## Uncharacterized protein (SLC25A5) in Cavia porcellus

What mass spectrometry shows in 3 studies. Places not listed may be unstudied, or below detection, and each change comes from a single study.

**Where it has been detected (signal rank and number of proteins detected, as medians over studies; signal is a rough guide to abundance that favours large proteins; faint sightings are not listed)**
- retina	no. 72 of 6600 (1 study)
- sclera	no. 310 of 6100 (1 study)
- choroid	no. 400 of 6700 (1 study)
- cochlea	no. 220 of 1300 (1 study)

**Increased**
- aortic constriction plus isoproterenol heart failure vs sham control — left ventricle free wall of guinea pig hearts — 1.3-fold (n=4)